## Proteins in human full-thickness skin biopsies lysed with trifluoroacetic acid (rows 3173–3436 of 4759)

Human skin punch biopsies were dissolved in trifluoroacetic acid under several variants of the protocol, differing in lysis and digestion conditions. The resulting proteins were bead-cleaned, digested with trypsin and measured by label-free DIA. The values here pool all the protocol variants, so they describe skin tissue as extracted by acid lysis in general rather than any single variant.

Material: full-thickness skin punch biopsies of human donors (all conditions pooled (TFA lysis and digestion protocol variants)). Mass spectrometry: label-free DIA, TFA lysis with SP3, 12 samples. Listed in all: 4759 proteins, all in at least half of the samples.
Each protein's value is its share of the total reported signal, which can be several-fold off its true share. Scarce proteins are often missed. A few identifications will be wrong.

| rank | gene | protein id | name | abundance (ppm) | found in |
| --- | --- | --- | --- | --- | --- |
| 3173 | ARHGAP35 | Q9NRY4 | Rho GTPase-activating protein 35 | 8.9 | 12/12 |
| 3174 | DNAJB4 | Q9UDY4 | DnaJ homolog subfamily B member 4 | 8.9 | 11/12 |
| 3175 | ATP13A1 | Q9HD20 | Endoplasmic reticulum transmembrane helix translocase | 8.8 | 12/12 |
| 3176 | LGMN | Q99538 | Legumain | 8.8 | 12/12 |
| 3177 | MYBBP1A | Q9BQG0 | Myb-binding protein 1A | 8.8 | 12/12 |
| 3178 | LSAMP | Q13449 | Limbic system-associated membrane protein | 8.8 | 12/12 |
| 3179 | STAG1 | Q8WVM7 | Cohesin subunit SA-1 | 8.8 | 12/12 |
| 3180 | NCK2 | O43639 | Cytoplasmic protein NCK2 | 8.8 | 12/12 |
| 3181 | WDR45B | Q5MNZ6 | WD repeat domain phosphoinositide-interacting protein 3 | 8.8 | 12/12 |
| 3182 | FAP | Q12884 | Prolyl endopeptidase FAP | 8.8 | 12/12 |
| 3183 | C6orf132 | Q5T0Z8 | Uncharacterized protein C6orf132 | 8.8 | 12/12 |
| 3184 | EPS8L1 | Q8TE68 | Epidermal growth factor receptor kinase substrate 8-like protein 1 | 8.8 | 12/12 |
| 3185 | IGHV1-69 | P01742 | Immunoglobulin heavy variable 1-69 | 8.8 | 12/12 |
| 3186 | MYO1G | B0I1T2 | Unconventional myosin-Ig | 8.8 | 12/12 |
| 3187 | DNAJB11 | Q9UBS4 | DnaJ homolog subfamily B member 11 | 8.8 | 12/12 |
| 3188 | UTP15 | Q8TED0 | U3 small nucleolar RNA-associated protein 15 homolog | 8.7 | 10/12 |
| 3189 | RNASEH2A | O75792 | Ribonuclease H2 subunit A | 8.7 | 12/12 |
| 3190 | EEFSEC | P57772 | Selenocysteine-specific elongation factor | 8.7 | 12/12 |
| 3191 | RIGI | O95786 | Antiviral innate immune response receptor RIG-I | 8.7 | 12/12 |
| 3192 | GLUL | P15104 | Glutamine synthetase | 8.7 | 10/12 |
| 3193 | WDR37 | Q9Y2I8 | WD repeat-containing protein 37 | 8.7 | 12/12 |
| 3194 | FAM83B | Q5T0W9 | Protein FAM83B | 8.6 | 12/12 |
| 3195 | CHMP4A | Q9BY43 | Charged multivesicular body protein 4a | 8.6 | 12/12 |
| 3196 | UBAC1 | Q9BSL1 | Ubiquitin-associated domain-containing protein 1 | 8.6 | 12/12 |
| 3197 | GAK | O14976 | Cyclin-G-associated kinase | 8.6 | 12/12 |
| 3198 | SF3B5 | Q9BWJ5 | Splicing factor 3B subunit 5 | 8.6 | 10/12 |
| 3199 | SEC16A | O15027 | Protein transport protein Sec16A | 8.6 | 12/12 |
| 3200 | PCYT2 | Q99447 | Ethanolamine-phosphate cytidylyltransferase | 8.6 | 10/12 |
| 3201 | GIPC2 | Q8TF65 | PDZ domain-containing protein GIPC2 | 8.6 | 6/12 |
| 3202 | BIN1 | O00499 | Myc box-dependent-interacting protein 1 | 8.6 | 12/12 |
| 3203 | SNTB1 | Q13884 | Beta-1-syntrophin | 8.6 | 12/12 |
| 3204 | PM20D1 | Q6GTS8 | N-fatty-acyl-amino acid synthase/hydrolase PM20D1 | 8.6 | 10/12 |
| 3205 | HIKESHI | Q53FT3 | Protein Hikeshi | 8.6 | 10/12 |
| 3206 | AHCYL2 | Q96HN2 | Adenosylhomocysteinase 3 | 8.6 | 12/12 |
| 3207 | CPZ | Q66K79 | Carboxypeptidase Z | 8.5 | 12/12 |
| 3208 | AKT2 | P31751 | RAC-beta serine/threonine-protein kinase | 8.5 | 12/12 |
| 3209 | CMBL | Q96DG6 | Carboxymethylenebutenolidase homolog | 8.5 | 12/12 |
| 3210 | XPOT | O43592 | Exportin-T | 8.5 | 12/12 |
| 3211 | DCLK1 | O15075 | Serine/threonine-protein kinase DCLK1 | 8.5 | 12/12 |
| 3212 | NDUFB8 | O95169 | NADH dehydrogenase [ubiquinone] 1 beta subcomplex subunit 8, mitochondrial | 8.5 | 12/12 |
| 3213 | TTC19 | Q6DKK2 | Tetratricopeptide repeat protein 19, mitochondrial | 8.5 | 9/12 |
| 3214 | MRPL45 | Q9BRJ2 | Large ribosomal subunit protein mL45 | 8.5 | 12/12 |
| 3215 | DNAJA3 | Q96EY1 | DnaJ homolog subfamily A member 3, mitochondrial | 8.5 | 12/12 |
| 3216 | PPP3CB | P16298 | Serine/threonine-protein phosphatase 2B catalytic subunit beta isoform | 8.5 | 11/12 |
| 3217 | ALDH1L2 | Q3SY69 | Mitochondrial 10-formyltetrahydrofolate dehydrogenase | 8.5 | 12/12 |
| 3218 | PRKCI | P41743 | Protein kinase C iota type | 8.5 | 12/12 |
| 3219 | EXOSC10 | Q01780 | Exosome complex component 10 | 8.5 | 12/12 |
| 3220 | PPP1R14B | Q96C90 | Protein phosphatase 1 regulatory subunit 14B | 8.5 | 9/12 |
| 3221 | PIP4K2B | P78356 | Phosphatidylinositol 5-phosphate 4-kinase type-2 beta | 8.5 | 12/12 |
| 3222 | DMAC2L | Q99766 | ATP synthase subunit s, mitochondrial | 8.5 | 12/12 |
| 3223 | PFAS | O15067 | Phosphoribosylformylglycinamidine synthase | 8.5 | 12/12 |
| 3224 | CDKN2AIP | Q9NXV6 | CDKN2A-interacting protein | 8.5 | 12/12 |
| 3225 | WLS | Q5T9L3 | Protein wntless homolog | 8.4 | 11/12 |
| 3226 | NDRG3 | Q9UGV2 | Protein NDRG3 | 8.4 | 10/12 |
| 3227 | WRNIP1 | Q96S55 | ATPase WRNIP1 | 8.4 | 12/12 |
| 3228 | EIF2B3 | Q9NR50 | Translation initiation factor eIF2B subunit gamma | 8.4 | 12/12 |
| 3229 | CA9 | Q16790 | Carbonic anhydrase 9 | 8.4 | 8/12 |
| 3230 | FRG1 | Q14331 | Protein FRG1 | 8.4 | 9/12 |
| 3231 | YIF1A | O95070 | Protein YIF1A | 8.4 | 9/12 |
| 3232 | XRN1 | Q8IZH2 | 5'-3' exoribonuclease 1 | 8.4 | 12/12 |
| 3233 | WASHC5 | Q12768 | WASH complex subunit 5 | 8.4 | 12/12 |
| 3234 | RALB | P11234 | Ras-related protein Ral-B | 8.4 | 12/12 |
| 3235 | UEVLD | Q8IX04 | Ubiquitin-conjugating enzyme E2 variant 3 | 8.4 | 11/12 |
| 3236 | ARAP1 | Q96P48 | Arf-GAP with Rho-GAP domain, ANK repeat and PH domain-containing protein 1 | 8.4 | 12/12 |
| 3237 | ERC1 | Q8IUD2 | ELKS/Rab6-interacting/CAST family member 1 | 8.4 | 12/12 |
| 3238 | ITGAM | P11215 | Integrin alpha-M | 8.3 | 12/12 |
| 3239 | ZW10 | O43264 | Centromere/kinetochore protein zw10 homolog | 8.3 | 12/12 |
| 3240 | NUP54 | Q7Z3B4 | Nucleoporin p54 | 8.3 | 12/12 |
| 3241 | LUZP1 | Q86V48 | Leucine zipper protein 1 | 8.3 | 6/12 |
| 3242 | CYP4F22 | Q6NT55 | Ultra-long-chain fatty acid omega-hydroxylase | 8.3 | 12/12 |
| 3243 | GSK3A | P49840 | Glycogen synthase kinase-3 alpha | 8.3 | 12/12 |
| 3244 | COQ7 | Q99807 | NADPH-dependent 3-demethoxyubiquinone 3-hydroxylase, mitochondrial | 8.3 | 11/12 |
| 3245 | PLCB3 | Q01970 | 1-phosphatidylinositol 4,5-bisphosphate phosphodiesterase beta-3 | 8.3 | 12/12 |
| 3246 | WDR82 | Q6UXN9 | WD repeat-containing protein 82 | 8.3 | 12/12 |
| 3247 | DOCK11 | Q5JSL3 | Dedicator of cytokinesis protein 11 | 8.3 | 11/12 |
| 3248 | TRAPPC9 | Q96Q05 | Trafficking protein particle complex subunit 9 | 8.3 | 9/12 |
| 3249 | MINDY3 | Q9H8M7 | Ubiquitin carboxyl-terminal hydrolase MINDY-3 | 8.3 | 11/12 |
| 3250 | POLR2C | P19387 | DNA-directed RNA polymerase II subunit RPB3 | 8.2 | 12/12 |
| 3251 | VPS26C | O14972 | Vacuolar protein sorting-associated protein 26C | 8.2 | 12/12 |
| 3252 | OXR1 | Q8N573 | Oxidation resistance protein 1 | 8.2 | 12/12 |
| 3253 | AGFG2 | O95081 | Arf-GAP domain and FG repeat-containing protein 2 | 8.2 | 12/12 |
| 3254 | CCDC22 | O60826 | Coiled-coil domain-containing protein 22 | 8.2 | 12/12 |
| 3255 | ITM2B | Q9Y287 | Integral membrane protein 2B | 8.2 | 12/12 |
| 3256 | NEBL | O76041 | Nebulette | 8.2 | 12/12 |
| 3257 | S100A13 | Q99584 | Protein S100-A13 | 8.2 | 12/12 |
| 3258 | YAP1 | P46937 | Transcriptional coactivator YAP1 | 8.2 | 9/12 |
| 3259 | BRCC3 | P46736 | Lys-63-specific deubiquitinase BRCC36 | 8.2 | 12/12 |
| 3260 | VPS41 | P49754 | Vacuolar protein sorting-associated protein 41 homolog | 8.2 | 10/12 |
| 3261 | RNF31 | Q96EP0 | E3 ubiquitin-protein ligase RNF31 | 8.2 | 8/12 |
| 3262 | LRSAM1 | Q6UWE0 | E3 ubiquitin-protein ligase LRSAM1 | 8.2 | 11/12 |
| 3263 | STAT2 | P52630 | Signal transducer and activator of transcription 2 | 8.2 | 12/12 |
| 3264 | WIPI2 | Q9Y4P8 | WD repeat domain phosphoinositide-interacting protein 2 | 8.2 | 7/12 |
| 3265 | TPRKB | Q9Y3C4 | EKC/KEOPS complex subunit TPRKB | 8.2 | 12/12 |
| 3266 | NMNAT1 | Q9HAN9 | Nicotinamide/nicotinic acid mononucleotide adenylyltransferase 1 | 8.2 | 12/12 |
| 3267 | CLCA4 | Q14CN2 | Calcium-activated chloride channel regulator 4 | 8.2 | 12/12 |
| 3268 | ITGA1 | P56199 | Integrin alpha-1 | 8.2 | 12/12 |
| 3269 | NDUFAF3 | Q9BU61 | NADH dehydrogenase [ubiquinone] 1 alpha subcomplex assembly factor 3 | 8.2 | 12/12 |
| 3270 | HIP1 | O00291 | Huntingtin-interacting protein 1 | 8.2 | 12/12 |
| 3271 | RALGAPA1 | Q6GYQ0 | Ral GTPase-activating protein subunit alpha-1 | 8.1 | 12/12 |
| 3272 | ABRAXAS2 | Q15018 | BRISC complex subunit Abraxas 2 | 8.1 | 12/12 |
| 3273 | WDR77 | Q9BQA1 | Methylosome protein WDR77 | 8.1 | 12/12 |
| 3274 | CFL2 | Q9Y281 | Cofilin-2 | 8.1 | 12/12 |
| 3275 | ATP2A3 | Q93084 | Sarcoplasmic/endoplasmic reticulum calcium ATPase 3 | 8.1 | 12/12 |
| 3276 | FAM83F | Q8NEG4 | Protein FAM83F | 8.1 | 11/12 |
| 3277 | LMOD1 | P29536 | Leiomodin-1 | 8.1 | 12/12 |
| 3278 | ATP6V1C2 | Q8NEY4 | V-type proton ATPase subunit C 2 | 8.1 | 10/12 |
| 3279 | RASA1 | P20936 | Ras GTPase-activating protein 1 | 8.1 | 12/12 |
| 3280 | ARG1 | P05089 | Arginase-1 | 8.1 | 12/12 |
| 3281 | EEF2K | O00418 | Eukaryotic elongation factor 2 kinase | 8.1 | 12/12 |
| 3282 | RCOR3 | Q9P2K3 | REST corepressor 3 | 8 | 8/12 |
| 3283 | SNAP23 | O00161 | Synaptosomal-associated protein 23 | 8 | 11/12 |
| 3284 | PRKCD | Q05655 | Protein kinase C delta type | 8 | 12/12 |
| 3285 | NOP2 | P46087 | 28S rRNA (cytosine(4447)-C(5))-methyltransferase | 8 | 12/12 |
| 3286 | RNMT | O43148 | mRNA cap guanine-N(7) methyltransferase | 8 | 12/12 |
| 3287 | SCO1 | O75880 | Protein SCO1 homolog, mitochondrial | 8 | 12/12 |
| 3288 | NUDT3 | O95989 | Diphosphoinositol polyphosphate phosphohydrolase 1 | 8 | 12/12 |
| 3289 | THBS3 | P49746 | Thrombospondin-3 | 8 | 12/12 |
| 3290 | TBC1D22A | Q8WUA7 | TBC1 domain family member 22A | 8 | 12/12 |
| 3291 | BCCIP | Q9P287 | BRCA2 and CDKN1A-interacting protein | 8 | 12/12 |
| 3292 | PKP2 | Q99959 | Plakophilin-2 | 8 | 11/12 |
| 3293 | TTC39B | Q5VTQ0 | Tetratricopeptide repeat protein 39B | 8 | 12/12 |
| 3294 | COX7A2L | O14548 | Cytochrome c oxidase subunit 7A2-like, mitochondrial | 8 | 12/12 |
| 3295 | CDH11 | P55287 | Cadherin-11 | 7.9 | 9/12 |
| 3296 | CD82 | P27701 | CD82 antigen | 7.9 | 9/12 |
| 3297 | PLEKHF2 | Q9H8W4 | Pleckstrin homology domain-containing family F member 2 | 7.9 | 12/12 |
| 3298 | ANKRD13A | Q8IZ07 | Ankyrin repeat domain-containing protein 13A | 7.9 | 12/12 |
| 3299 | PARD6G | Q9BYG4 | Partitioning defective 6 homolog gamma | 7.9 | 12/12 |
| 3300 | ZNF22 | P17026 | Zinc finger protein 22 | 7.9 | 12/12 |
| 3301 | MON2 | Q7Z3U7 | Protein MON2 homolog | 7.9 | 12/12 |
| 3302 | TUBGCP3 | Q96CW5 | Gamma-tubulin complex component 3 | 7.9 | 12/12 |
| 3303 | NGFR | P08138 | Tumor necrosis factor receptor superfamily member 16 | 7.9 | 12/12 |
| 3304 | ITGB2 | P05107 | Integrin beta-2 | 7.9 | 12/12 |
| 3305 | MFSD10 | Q14728 | Major facilitator superfamily domain-containing protein 10 | 7.9 | 12/12 |
| 3306 | CTSS | P25774 | Cathepsin S | 7.9 | 12/12 |
| 3307 | SLMAP | Q14BN4 | Sarcolemmal membrane-associated protein | 7.9 | 12/12 |
| 3308 | NUP214 | P35658 | Nuclear pore complex protein Nup214 | 7.9 | 12/12 |
| 3309 | PYCR3 | Q53H96 | Pyrroline-5-carboxylate reductase 3 | 7.9 | 12/12 |
| 3310 | EXOSC7 | Q15024 | Exosome complex component RRP42 | 7.9 | 12/12 |
| 3311 | EPN2 | O95208 | Epsin-2 | 7.9 | 12/12 |
| 3312 | TMX2 | Q9Y320 | Thioredoxin-related transmembrane protein 2 | 7.9 | 12/12 |
| 3313 | PTPRZ1 | P23471 | Receptor-type tyrosine-protein phosphatase zeta | 7.9 | 12/12 |
| 3314 | OGA | O60502 | Protein O-GlcNAcase | 7.8 | 12/12 |
| 3315 | CHMP2B | Q9UQN3 | Charged multivesicular body protein 2b | 7.8 | 12/12 |
| 3316 | GRIPAP1 | Q4V328 | GRIP1-associated protein 1 | 7.8 | 12/12 |
| 3317 | C8orf82 | Q6P1X6 | UPF0598 protein C8orf82 | 7.8 | 12/12 |
| 3318 | DDX39A | O00148 | ATP-dependent RNA helicase DDX39A | 7.8 | 12/12 |
| 3319 | BOP1 | Q14137 | Ribosome biogenesis protein BOP1 | 7.8 | 12/12 |
| 3320 | EPHB3 | P54753 | Ephrin type-B receptor 3 | 7.8 | 12/12 |
| 3321 | SMAP2 | Q8WU79 | Stromal membrane-associated protein 2 | 7.8 | 12/12 |
| 3322 | MOB4 | Q9Y3A3 | MOB-like protein phocein | 7.8 | 11/12 |
| 3323 | ACACA | Q13085 | Acetyl-CoA carboxylase 1 | 7.8 | 12/12 |
| 3324 | PDP1 | Q9P0J1 | [Pyruvate dehydrogenase [acetyl-transferring]]-phosphatase 1, mitochondrial | 7.8 | 12/12 |
| 3325 | CYP20A1 | Q6UW02 | Cytochrome P450 20A1 | 7.8 | 12/12 |
| 3326 | TIMP2 | P16035 | Metalloproteinase inhibitor 2 | 7.8 | 12/12 |
| 3327 | NCBP1 | Q09161 | Nuclear cap-binding protein subunit 1 | 7.8 | 12/12 |
| 3328 | EXPH5 | Q8NEV8 | Exophilin-5 | 7.8 | 12/12 |
| 3329 | ARHGEF10L | Q9HCE6 | Rho guanine nucleotide exchange factor 10-like protein | 7.7 | 12/12 |
| 3330 | BAG1 | Q99933 | BAG family molecular chaperone regulator 1 | 7.7 | 12/12 |
| 3331 | SMARCA5 | O60264 | SWI/SNF-related matrix-associated actin-dependent regulator of chromatin subfamily A member 5 | 7.7 | 12/12 |
| 3332 | UQCRB | P14927 | Cytochrome b-c1 complex subunit 7 | 7.7 | 10/12 |
| 3333 | BABAM2 | Q9NXR7 | BRISC and BRCA1-A complex member 2 | 7.7 | 12/12 |
| 3334 | P4HA2 | O15460 | Prolyl 4-hydroxylase subunit alpha-2 | 7.7 | 12/12 |
| 3335 | WDR26 | Q9H7D7 | WD repeat-containing protein 26 | 7.7 | 12/12 |
| 3336 | PPP2R5E | Q16537 | Serine/threonine-protein phosphatase 2A 56 kDa regulatory subunit epsilon isoform | 7.7 | 12/12 |
| 3337 | DNAJA4 | Q8WW22 | DnaJ homolog subfamily A member 4 | 7.7 | 11/12 |
| 3338 | KRT74 | Q7RTS7 | Keratin, type II cytoskeletal 74 | 7.7 | 7/12 |
| 3339 | COG2 | Q14746 | Conserved oligomeric Golgi complex subunit 2 | 7.7 | 11/12 |
| 3340 | NMD3 | Q96D46 | 60S ribosomal export protein NMD3 | 7.7 | 10/12 |
| 3341 | TANGO2 | Q6ICL3 | Transport and Golgi organization protein 2 homolog | 7.7 | 11/12 |
| 3342 | AP1S2 | P56377 | AP-1 complex subunit sigma-2 | 7.6 | 10/12 |
| 3343 | LRRC1 | Q9BTT6 | Leucine-rich repeat-containing protein 1 | 7.6 | 12/12 |
| 3344 | PFDN4 | Q9NQP4 | Prefoldin subunit 4 | 7.6 | 12/12 |
| 3345 | DNASE2 | O00115 | Deoxyribonuclease-2-alpha | 7.6 | 9/12 |
| 3346 | BRIX1 | Q8TDN6 | Ribosome biogenesis protein BRX1 homolog | 7.6 | 12/12 |
| 3347 | NDUFB6 | O95139 | NADH dehydrogenase [ubiquinone] 1 beta subcomplex subunit 6 | 7.6 | 7/12 |
| 3348 | CFAP20 | Q9Y6A4 | Cilia- and flagella-associated protein 20 | 7.6 | 12/12 |
| 3349 | CLASP2 | O75122 | CLIP-associating protein 2 | 7.6 | 12/12 |
| 3350 | DIS3 | Q9Y2L1 | Exosome complex exonuclease RRP44 | 7.6 | 12/12 |
| 3351 | SPARC | P09486 | SPARC | 7.6 | 12/12 |
| 3352 | LPCAT2 | Q7L5N7 | Lysophosphatidylcholine acyltransferase 2 | 7.6 | 12/12 |
| 3353 | FCN2 | Q15485 | Ficolin-2 | 7.6 | 11/12 |
| 3354 | KIF1B | O60333 | Kinesin-like protein KIF1B | 7.6 | 12/12 |
| 3355 | ACAP2 | Q15057 | Arf-GAP with coiled-coil, ANK repeat and PH domain-containing protein 2 | 7.6 | 12/12 |
| 3356 | IGFBP5 | P24593 | Insulin-like growth factor-binding protein 5 | 7.6 | 9/12 |
| 3357 | CASP3 | P42574 | Caspase-3 | 7.6 | 12/12 |
| 3358 | PDK1 | Q15118 | [Pyruvate dehydrogenase (acetyl-transferring)] kinase isozyme 1, mitochondrial | 7.5 | 12/12 |
| 3359 | BUD31 | P41223 | Protein BUD31 homolog | 7.5 | 12/12 |
| 3360 | SKIC2 | Q15477 | Superkiller complex protein 2 | 7.5 | 12/12 |
| 3361 | ERBB2 | P04626 | Receptor tyrosine-protein kinase erbB-2 | 7.5 | 12/12 |
| 3362 | ARHGEF5 | Q12774 | Rho guanine nucleotide exchange factor 5 | 7.5 | 12/12 |
| 3363 | GNL3 | Q9BVP2 | Guanine nucleotide-binding protein-like 3 | 7.5 | 12/12 |
| 3364 | NAGA | P17050 | Alpha-N-acetylgalactosaminidase | 7.5 | 12/12 |
| 3365 | PDE6D | O43924 | Retinal rod rhodopsin-sensitive cGMP 3',5'-cyclic phosphodiesterase subunit delta | 7.5 | 12/12 |
| 3366 | HLA-F | P30511 | HLA class I histocompatibility antigen, alpha chain F | 7.5 | 12/12 |
| 3367 | HACD2 | Q6Y1H2 | Very-long-chain (3R)-3-hydroxyacyl-CoA dehydratase 2 | 7.5 | 12/12 |
| 3368 | PLBD2 | Q8NHP8 | Putative phospholipase B-like 2 | 7.5 | 12/12 |
| 3369 | UBFD1 | O14562 | Ubiquitin domain-containing protein UBFD1 | 7.5 | 10/12 |
| 3370 | RIN1 | Q13671 | Ras and Rab interactor 1 | 7.5 | 12/12 |
| 3371 | G3BP2 | Q9UN86 | Ras GTPase-activating protein-binding protein 2 | 7.5 | 12/12 |
| 3372 | FMR1 | Q06787 | Fragile X messenger ribonucleoprotein 1 | 7.4 | 12/12 |
| 3373 | EXOSC9 | Q06265 | Exosome complex component RRP45 | 7.4 | 12/12 |
| 3374 | SNX17 | Q15036 | Sorting nexin-17 | 7.4 | 12/12 |
| 3375 | RAB3GAP1 | Q15042 | Rab3 GTPase-activating protein catalytic subunit | 7.4 | 10/12 |
| 3376 | UPF2 | Q9HAU5 | Regulator of nonsense transcripts 2 | 7.4 | 12/12 |
| 3377 | EMG1 | Q92979 | Ribosomal RNA small subunit methyltransferase NEP1 | 7.4 | 10/12 |
| 3378 | AKAP12 | Q02952 | A-kinase anchor protein 12 | 7.4 | 12/12 |
| 3379 | FARP1 | Q9Y4F1 | FERM, ARHGEF and pleckstrin domain-containing protein 1 | 7.4 | 12/12 |
| 3380 | MAP2K3 | P46734 | Dual specificity mitogen-activated protein kinase kinase 3 | 7.4 | 12/12 |
| 3381 | ATP6V1G1 | O75348 | V-type proton ATPase subunit G 1 | 7.4 | 12/12 |
| 3382 | SCAF4 | O95104 | SR-related and CTD-associated factor 4 | 7.4 | 12/12 |
| 3383 | LRPAP1 | P30533 | Alpha-2-macroglobulin receptor-associated protein | 7.4 | 12/12 |
| 3384 | SCARA5 | Q6ZMJ2 | Scavenger receptor class A member 5 | 7.3 | 12/12 |
| 3385 | RPL29 | P47914 | Large ribosomal subunit protein eL29 | 7.3 | 8/12 |
| 3386 | CHL1 | O00533 | Neural cell adhesion molecule L1-like protein | 7.3 | 12/12 |
| 3387 | PCYOX1L | Q8NBM8 | Prenylcysteine oxidase 1-like | 7.3 | 11/12 |
| 3388 | PLIN1 | O60240 | Perilipin-1 | 7.3 | 12/12 |
| 3389 | PPWD1 | Q96BP3 | Peptidylprolyl isomerase domain and WD repeat-containing protein 1 | 7.3 | 12/12 |
| 3390 | CTPS1 | P17812 | CTP synthase 1 | 7.3 | 12/12 |
| 3391 | TMEM245 | Q9H330 | Transmembrane protein 245 | 7.3 | 12/12 |
| 3392 | MTM1 | Q13496 | Myotubularin | 7.3 | 12/12 |
| 3393 | GALE | Q14376 | UDP-glucose 4-epimerase | 7.3 | 12/12 |
| 3394 | CLPX | O76031 | ATP-dependent clpX-like chaperone, mitochondrial | 7.3 | 12/12 |
| 3395 | ARHGEF1 | Q92888 | Rho guanine nucleotide exchange factor 1 | 7.3 | 12/12 |
| 3396 | THOC1 | Q96FV9 | THO complex subunit 1 | 7.3 | 12/12 |
| 3397 | KIFBP | Q96EK5 | KIF-binding protein | 7.3 | 9/12 |
| 3398 | DDRGK1 | Q96HY6 | DDRGK domain-containing protein 1 | 7.3 | 12/12 |
| 3399 | ARHGAP18 | Q8N392 | Rho GTPase-activating protein 18 | 7.3 | 12/12 |
| 3400 | SGK3 | Q96BR1 | Serine/threonine-protein kinase Sgk3 | 7.3 | 12/12 |
| 3401 | WDR81 | Q562E7 | WD repeat-containing protein 81 | 7.3 | 12/12 |
| 3402 | ARHGEF12 | Q9NZN5 | Rho guanine nucleotide exchange factor 12 | 7.3 | 12/12 |
| 3403 | TTC39C | Q8N584 | Tetratricopeptide repeat protein 39C | 7.3 | 11/12 |
| 3404 | MAP2K4 | P45985 | Dual specificity mitogen-activated protein kinase kinase 4 | 7.3 | 12/12 |
| 3405 | ZZEF1 | O43149 | Zinc finger ZZ-type and EF-hand domain-containing protein 1 | 7.3 | 11/12 |
| 3406 | EIF2B5 | Q13144 | Translation initiation factor eIF2B subunit epsilon | 7.3 | 12/12 |
| 3407 | RBM17 | Q96I25 | Splicing factor 45 | 7.2 | 11/12 |
| 3408 | CNPY3 | Q9BT09 | Protein canopy homolog 3 | 7.2 | 9/12 |
| 3409 | LARS2 | Q15031 | Leucine--tRNA ligase, mitochondrial | 7.2 | 11/12 |
| 3410 | PELO | Q9BRX2 | Protein pelota homolog | 7.2 | 7/12 |
| 3411 | MEMO1 | Q9Y316 | Protein MEMO1 | 7.2 | 12/12 |
| 3412 | COPZ2 | Q9P299 | Coatomer subunit zeta-2 | 7.2 | 12/12 |
| 3413 | INTS13 | Q9NVM9 | Integrator complex subunit 13 | 7.2 | 9/12 |
| 3414 | PSMG1 | O95456 | Proteasome assembly chaperone 1 | 7.2 | 9/12 |
| 3415 | FAT2 | Q9NYQ8 | Protocadherin Fat 2 | 7.2 | 8/12 |
| 3416 | WDR13 | Q9H1Z4 | WD repeat-containing protein 13 | 7.2 | 12/12 |
| 3417 | GSDMC | Q9BYG8 | Gasdermin-C | 7.2 | 12/12 |
| 3418 | FAM120B | Q96EK7 | Constitutive coactivator of peroxisome proliferator-activated receptor gamma | 7.2 | 11/12 |
| 3419 | POGLUT1 | Q8NBL1 | Protein O-glucosyltransferase 1 | 7.2 | 12/12 |
| 3420 | ANO10 | Q9NW15 | Anoctamin-10 | 7.2 | 12/12 |
| 3421 | LARP7 | Q4G0J3 | La-related protein 7 | 7.1 | 12/12 |
| 3422 | CAMK2G | Q13555 | Calcium/calmodulin-dependent protein kinase type II subunit gamma | 7.1 | 12/12 |
| 3423 | WDFY1 | Q8IWB7 | WD repeat and FYVE domain-containing protein 1 | 7.1 | 12/12 |
| 3424 | RAPH1 | Q70E73 | Ras-associated and pleckstrin homology domains-containing protein 1 | 7.1 | 11/12 |
| 3425 | VANGL1 | Q8TAA9 | Vang-like protein 1 | 7.1 | 11/12 |
| 3426 | TAP2 | Q03519 | Antigen peptide transporter 2 | 7.1 | 12/12 |
| 3427 | DCAF7 | P61962 | DDB1- and CUL4-associated factor 7 | 7.1 | 12/12 |
| 3428 | TRMT10C | Q7L0Y3 | tRNA methyltransferase 10 homolog C | 7.1 | 12/12 |
| 3429 | GCLM | P48507 | Glutamate--cysteine ligase regulatory subunit | 7.1 | 12/12 |
| 3430 | RAB13 | P51153 | Ras-related protein Rab-13 | 7.1 | 12/12 |
| 3431 | ERLEC1 | Q96DZ1 | Endoplasmic reticulum lectin 1 | 7.1 | 12/12 |
| 3432 | RUSF1 | Q96GQ5 | RUS family member 1 | 7.1 | 12/12 |
| 3433 | TIMM44 | O43615 | Mitochondrial import inner membrane translocase subunit TIM44 | 7.1 | 12/12 |
| 3434 | TBC1D2B | Q9UPU7 | TBC1 domain family member 2B | 7.1 | 12/12 |
| 3435 | FABP9 | Q0Z7S8 | Fatty acid-binding protein 9 | 7 | 7/12 |
| 3436 | DOCK7 | Q96N67 | Dedicator of cytokinesis protein 7 | 7 | 12/12 |